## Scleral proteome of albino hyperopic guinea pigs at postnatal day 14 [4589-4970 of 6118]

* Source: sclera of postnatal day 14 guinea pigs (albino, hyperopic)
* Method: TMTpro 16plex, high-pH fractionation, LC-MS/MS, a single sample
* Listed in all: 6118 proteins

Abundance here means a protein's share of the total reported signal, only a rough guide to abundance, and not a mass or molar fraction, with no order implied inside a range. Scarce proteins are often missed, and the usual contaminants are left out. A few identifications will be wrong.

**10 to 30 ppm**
symbol	protein name
A0A286X8L3	Dynein cytoplasmic 1 intermediate chain 1
A0A286XDR3	Ig-like domain-containing protein
A0A286XGG1	GCS light chain
A0A286XNY1	Ig-like domain-containing protein
A0A286XVF2	Mitochondrial ribosomal protein S28
A0A286XYG7	Elastin
ABCB10	Uncharacterized protein
ACBD7	ACB domain-containing protein
ACTBL2	Uncharacterized protein
ACVR1	Serine/threonine-protein kinase receptor
ADCY7	Adenylate cyclase
ALG13	Glyco_tran_28_C domain-containing protein
ALOX5AP	Uncharacterized protein
ANKHD1	ANK_REP_REGION domain-containing protein
ANKRD17	ANK_REP_REGION domain-containing protein
ANKRD29	ANK_REP_REGION domain-containing protein
ARFIP2	AH domain-containing protein
ARHGAP31	Rho-GAP domain-containing protein
ARHGEF11	Uncharacterized protein
ARL15	Uncharacterized protein
ARL5A	Uncharacterized protein
ARMCX3	Arm_2 domain-containing protein
ASCC2	CUE domain-containing protein
ASF1A	Uncharacterized protein
Atf7	Cyclic AMP-dependent transcription factor ATF-7
ATG5	Autophagy protein 5
ATP2A3	Calcium-transporting ATPase
B9D1	Uncharacterized protein
Bad	Uncharacterized protein
BAG1	BAG family molecular chaperone regulator 1
BAK1	Uncharacterized protein
Bbs1	BBS1 domain-containing protein
BCAS3	BCAS3 domain-containing protein
BCL10	CARD domain-containing protein
BCR	Uncharacterized protein
BMI1	RING-type domain-containing protein
BNIP2	CRAL-TRIO domain-containing protein
BUD23	Uncharacterized protein
C11orf96	Uncharacterized protein
C12orf57	Uncharacterized protein
C1orf35	MMtag domain-containing protein
C1orf50	Uncharacterized protein
C2orf40	ECRG4 augurin
C2orf76	Uncharacterized protein
C5orf15	Chromosome 5 open reading frame 15
C5orf24	Uncharacterized protein
C6orf203	Mitochondrial transcription rescue factor 1
CALB1	Uncharacterized protein
CAND2	TIP120 domain-containing protein
CBL	Uncharacterized protein
CCDC186	Coiled-coil domain containing 186
CD200	Uncharacterized protein
CDH3	Uncharacterized protein
CDK7	Protein kinase domain-containing protein
CENPA	Histone domain-containing protein
CIAO2B	FeS_assembly_P domain-containing protein
CIAO3	Fe_hyd_SSU domain-containing protein
CILP2	Ig-like domain-containing protein
CIT	Citron rho-interacting serine/threonine kinase
CLCN6	Chloride channel protein
CLMN	Uncharacterized protein
CLP1	Polyribonucleotide 5'-hydroxyl-kinase Clp1
CLUH	Clustered mitochondria protein homolog
CMKLR1	G_PROTEIN_RECEP_F1_2 domain-containing protein
Cnnm3	Uncharacterized protein
CNOT4	Uncharacterized protein
CNTF	Uncharacterized protein
COA3	Coiled-coil_56 domain-containing protein
COBLL1	Cordon-bleu WH2 repeat protein like 1
Col10a1	C1q domain-containing protein
COL28A1	Uncharacterized protein
COL2A1	Uncharacterized protein
COPS7B	PCI domain-containing protein
COQ8A	ABC1 domain-containing protein
COX6A1	Cytochrome c oxidase subunit 6A, mitochondrial
CPSF4	Uncharacterized protein
CRADD	Uncharacterized protein
CRLF3	Fibronectin type-III domain-containing protein
CSPG5	Uncharacterized protein
CTDSPL2	FCP1 homology domain-containing protein
CUEDC1	CUE domain-containing protein
CUTC	CutC copper transporter
CYFIP2	Cytoplasmic FMR1-interacting protein
CYP7B1	Uncharacterized protein
CYTH3	Uncharacterized protein
DAAM1	Uncharacterized protein
DAPK1	Uncharacterized protein
Dcun1d3	DCN1-like protein
DDX47	Uncharacterized protein
DDX54	ATP-dependent RNA helicase DDX54
DERL2	Derlin
DHX58	Uncharacterized protein
DNAJB12	J domain-containing protein
Dnajc17	J domain-containing protein
DNAL1	Uncharacterized protein
Dus3l	tRNA-dihydrouridine(47) synthase
DVL3	Uncharacterized protein
DYM	Uncharacterized protein
DYRK1A	Protein kinase domain-containing protein
ECE1	Endothelin-converting enzyme 1
EFNB1	Ephrin RBD domain-containing protein
EIF5A2	Eukaryotic translation initiation factor 5A
EPS8L2	Uncharacterized protein
EXOSC1	S1 domain-containing protein
EXOSC4	Uncharacterized protein
EXOSC7	Uncharacterized protein
F7	Uncharacterized protein
FAM126A	Hyccin PI4KA lipid kinase complex subunit 1
FAM177A1	Uncharacterized protein
FAM8A1	RDD domain-containing protein
FCF1	PINc domain-containing protein
FEN1	Flap endonuclease 1
FGFR1OP2	Uncharacterized protein
FHIT	HIT domain-containing protein
FITM2	Uncharacterized protein
FMNL1	Uncharacterized protein
FOXC2	Fork-head domain-containing protein
FPGT	Fucokinase domain-containing protein
FRYL	FRY like transcription coactivator
FYN	Tyrosine-protein kinase
FZD7	Uncharacterized protein
GABBR1	G_PROTEIN_RECEP_F3_4 domain-containing protein
GADD45GIP1	Uncharacterized protein
GALNT11	Polypeptide N-acetylgalactosaminyltransferase
GATAD2A	GATA-type domain-containing protein
GDAP1	Uncharacterized protein
GFM2	Ribosome-releasing factor 2, mitochondrial
GFRA2	GDNF family receptor alpha
GGT5	Uncharacterized protein
GMFG	Glia maturation factor
Gnat2	Uncharacterized protein
GNB3	WD_REPEATS_REGION domain-containing protein
GNE	Epimerase_2 domain-containing protein
GNG8	Guanine nucleotide-binding protein subunit gamma
GNPAT	Dihydroxyacetone phosphate acyltransferase
GPATCH11	G-patch domain-containing protein
GPKOW	G-patch domain-containing protein
GPM6B	Uncharacterized protein
GPS2	Uncharacterized protein
GRSF1	G-rich RNA sequence binding factor 1
GXYLT1	Uncharacterized protein
Gypc	4.1m domain-containing protein
H0UZD3	Chimaerin
H0W440	Major facilitator superfamily domain containing 10
H0W7H3	N-acylglucosamine 2-epimerase
HACE1	Uncharacterized protein
HAT1	Histone acetyltransferase type B catalytic subunit
HID1	HID1 domain containing
HMGB3	Uncharacterized protein
HMGN3	Uncharacterized protein
IFT43	Uncharacterized protein
IGLON5	Uncharacterized protein
IL33	Uncharacterized protein
IL6ST	Interleukin 6 signal transducer
IMPG2	Interphotoreceptor matrix proteoglycan 2
INPP5B	Rho-GAP domain-containing protein
INPP5F	Inositol polyphosphate-5-phosphatase F
INTS4	Uncharacterized protein
INTS8	Uncharacterized protein
IPO4	Importin N-terminal domain-containing protein
ISOC2	Isochorismatase domain-containing protein
ITSN2	Uncharacterized protein
JMJD6	JmjC domain-containing protein
KIAA0930	Uncharacterized protein
KIAA1191	Uncharacterized protein
KIF13B	Uncharacterized protein
KLHDC4	Uncharacterized protein
Large	C-type lectin domain-containing protein
LHFPL6	Uncharacterized protein
LMO4	Uncharacterized protein
LOC100135519	Peroxisomal bifunctional enzyme
LOC100716312	Non-specific serine/threonine protein kinase
LOC100716887	Haloacid dehalogenase-like hydrolase domain-containing 5
LOC100717002	Cytochrome P450
LOC100718644	Lipocln_cytosolic_FA-bd_dom domain-containing protein
LOC100718750	Serum amyloid A protein
LOC100721425	RP9 pre-mRNA splicing factor
LOC100725070	Protein phosphatase 2 scaffold subunit Aalpha
LOC100727376	C-type lectin domain-containing protein
LOC100732332	Trafficking protein particle complex 2
LOC100734633	MFS domain-containing protein
LOC100735392	Ig-like domain-containing protein
LOC101787475	single-stranded DNA cytosine deaminase
LOC101788687	Carbohydrate sulfotransferase
LONP2	Lon protease homolog 2, peroxisomal
LPCAT1	Uncharacterized protein
LPGAT1	PlsC domain-containing protein
Lpl	Lipoprotein lipase
LRP1B	LDL receptor related protein 1B
LRRC41	Uncharacterized protein
LSM5	U6 snRNA-associated Sm-like protein LSm5
Lyrm4	Uncharacterized protein
LYST	Uncharacterized protein
MAP3K3	Uncharacterized protein
MARK1	Non-specific serine/threonine protein kinase
MAU2	Uncharacterized protein
MBOAT1	Uncharacterized protein
Mbp2	C-type lectin domain-containing protein
MCEE	VOC domain-containing protein
MCM4	DNA helicase
MEAF6	Uncharacterized protein
MED20	Mediator of RNA polymerase II transcription subunit 20
MEMO1	Mediator of cell motility 1
MICALL1	Uncharacterized protein
MKRN1	Uncharacterized protein
MNAT1	CDK-activating kinase assembly factor MAT1
MOV10	AAA_12 domain-containing protein
MPHOSPH10	U3 small nucleolar ribonucleoprotein protein MPP10
MPHOSPH8	Uncharacterized protein
MRPL10	Uncharacterized protein
MRPL28	Uncharacterized protein
MRPL38	Uncharacterized protein
MRPL40	Uncharacterized protein
MRPL45	Tim44 domain-containing protein
MRPL49	Uncharacterized protein
MRPS11	Uncharacterized protein
MRPS15	Uncharacterized protein
MRPS30	Uncharacterized protein
MRPS31	Uncharacterized protein
MRPS5	S5 DRBM domain-containing protein
MTMR12	Myotubularin phosphatase domain-containing protein
MTX3	Uncharacterized protein
MVD	Diphosphomevalonate decarboxylase
MYD88	Myeloid differentiation primary response protein MyD88
NARS2	AA_TRNA_LIGASE_II domain-containing protein
NAT10	RNA cytidine acetyltransferase
NECTIN1	Uncharacterized protein
NEK1	Protein kinase domain-containing protein
NF1	Neurofibromin 1
NFKBIA	ANK_REP_REGION domain-containing protein
NLGN3	COesterase domain-containing protein
NME4	Nucleoside diphosphate kinase
NME7	Nucleoside diphosphate kinase 7
NOS1AP	Nitric oxide synthase 1 adaptor protein
NOSIP	Nitric oxide synthase-interacting protein
NPL	Uncharacterized protein
NR2C2	Uncharacterized protein
NRF1	Uncharacterized protein
NSD3	Histone-lysine N-methyltransferase
NSMAF	Neutral sphingomyelinase activation associated factor
NUBP2	Cytosolic Fe-S cluster assembly factor NUBP2
NUP210	BIG2 domain-containing protein
OCP1	F-box protein OCP1
OLFML2B	Olfactomedin-like domain-containing protein
Osbpl7	Oxysterol-binding protein
OXA1L	Uncharacterized protein
P3H2	Fe2OG dioxygenase domain-containing protein
PACS2	Uncharacterized protein
PANK4	Pantothenate kinase 4
PAOX	Amino_oxidase domain-containing protein
PARL	Rhomboid domain-containing protein
PARP16	Poly [ADP-ribose] polymerase
Parp9	Uncharacterized protein
PDZD11	PDZ domain-containing protein
Penk	Uncharacterized protein
PHC2	Polyhomeotic homolog 2
PHYKPL	Uncharacterized protein
PI4KB	Uncharacterized protein
PIGX	Phosphatidylinositol glycan anchor biosynthesis class X
PIK3CA	Uncharacterized protein
PIK3IP1	Kringle domain-containing protein
PLBD1	Phospholipase B-like
PLD2	Phospholipase
PLXNB1	Sema domain-containing protein
PNKP	FHA_2 domain-containing protein
PODNL1	Uncharacterized protein
POLR1C	RPOLD domain-containing protein
POLR1E	Uncharacterized protein
PPIC	Peptidyl-prolyl cis-trans isomerase
PPIP5K2	Inositol hexakisphosphate and diphosphoinositol-pentakisphosphate kinase
PPP4R1	WRNPLPNID domain-containing protein
PPP4R3B	SMK-1 domain-containing protein
PRKCB	Protein kinase C
PROCR	MHC_I-like_Ag-recog domain-containing protein
PRPSAP1	Pribosyltran_N domain-containing protein
PRRC2B	BAT2_N domain-containing protein
PSEN1	Presenilin
PTPN1	Tyrosine-protein phosphatase non-receptor type
PTPN2	Tyrosine-protein phosphatase non-receptor type
Ptpn21	Tyrosine-protein phosphatase non-receptor type
PTTG1IP	Uncharacterized protein
PUS7	TRUD domain-containing protein
RAB24	Uncharacterized protein
RAB30	Uncharacterized protein
RAD1	Ribonuclease A D1
Ramac	Uncharacterized protein
Rapgef2	Uncharacterized protein
RBL2	Uncharacterized protein
RBM28	Uncharacterized protein
RCSD1	CAP-ZIP_m domain-containing protein
RELL1	Uncharacterized protein
RGL2	Uncharacterized protein
RGS19	RGS domain-containing protein
RGS3	Uncharacterized protein
Rilpl1	RH2 domain-containing protein
RIN2	Uncharacterized protein
RIPOR1	PL48 domain-containing protein
Rnf113a	Ring finger protein 113A
RNF123	Uncharacterized protein
RNF170	RING-type domain-containing protein
RRP12	NUC173 domain-containing protein
RTKN	PH domain-containing protein
S100A1	Protein S100
S100A14	S_100 domain-containing protein
SAP130	Sin3A associated protein 130
SAP30BP	Uncharacterized protein
SENP7	ULP_PROTEASE domain-containing protein
SGCA	CADG domain-containing protein
SGCG	Uncharacterized protein
SLC16A2	MFS domain-containing protein
SLC25A46	Uncharacterized protein
Slc25a51	Uncharacterized protein
SLC35A1	Uncharacterized protein
SLC38A2	Aa_trans domain-containing protein
SLC39A14	Uncharacterized protein
SLC43A1	Uncharacterized protein
Slc8a1	J domain-containing protein
SMARCA1	SWI/SNF related, matrix associated, actin dependent regulator of chromatin, subfamily a, member 1
SMG6	PINc domain-containing protein
SNCB	Beta-synuclein
SP3	Sp3 transcription factor
SPOCK2	Uncharacterized protein
SQSTM1	Uncharacterized protein
SRR	PALP domain-containing protein
SRXN1	Sulfiredoxin
SSNA1	Uncharacterized protein
SUDS3	Uncharacterized protein
SUPV3L1	Helicase C-terminal domain-containing protein
SURF1	SURF1-like protein
SUSD5	Uncharacterized protein
SYPL2	MARVEL domain-containing protein
TAPT1	Transmembrane anterior posterior transformation 1
Tars2	AA_TRNA_LIGASE_II domain-containing protein
TBC1D22A	Rab-GAP TBC domain-containing protein
TBP	Uncharacterized protein
Tcea3	Uncharacterized protein
TEX264	Uncharacterized protein
TFE3	BHLH domain-containing protein
THSD7A	Thrombospondin type 1 domain containing 7A
THUMPD3	THUMP domain-containing protein
TIMP1	NTR domain-containing protein
TINAGL1	SMB domain-containing protein
TJAP1	Uncharacterized protein
TMEM100	Uncharacterized protein
TMEM209	Uncharacterized protein
TMEM35A	Uncharacterized protein
TMTC1	Transmembrane and tetratricopeptide repeat containing 1
TNFAIP8L3	TNF alpha induced protein 8 like 3
TOP2A	DNA topoisomerase 2
Tprkb	Uncharacterized protein
TRABD	Uncharacterized protein
TRAM2	Translocating chain-associated membrane protein
TRAPPC2L	Uncharacterized protein
TRIP4	ASCH domain-containing protein
TSFM	Elongation factor Ts, mitochondrial
TTC7A	Uncharacterized protein
TUBGCP3	Gamma-tubulin complex component
TXNIP	Arrestin_C domain-containing protein
Ube2a	UBIQUITIN_CONJUGAT_2 domain-containing protein
UBE2G1	UBIQUITIN_CONJUGAT_2 domain-containing protein
UBP1	Uncharacterized protein
UCK1	PRK domain-containing protein
UPF2	Uncharacterized protein
UQCC3	Uncharacterized protein
USP19	Uncharacterized protein
VPS37B	VPS37 C-terminal domain-containing protein
VPS8	VPS8, CORVET complex subunit
VWA1	Uncharacterized protein
WDR13	Uncharacterized protein
WDR3	WD_REPEATS_REGION domain-containing protein
WDR43	WD repeat domain 43
WDR45	Uncharacterized protein
WDR77	WD_REPEATS_REGION domain-containing protein
WDR89	Uncharacterized protein
Xiap	RING-type domain-containing protein
YIPF6	Protein YIPF
ZDHHC17	Palmitoyltransferase
ZFHX4	Uncharacterized protein
ZFYVE21	FYVE-type domain-containing protein
ZMYND8	Uncharacterized protein
ZNF800	Uncharacterized protein
ZSCAN26	Uncharacterized protein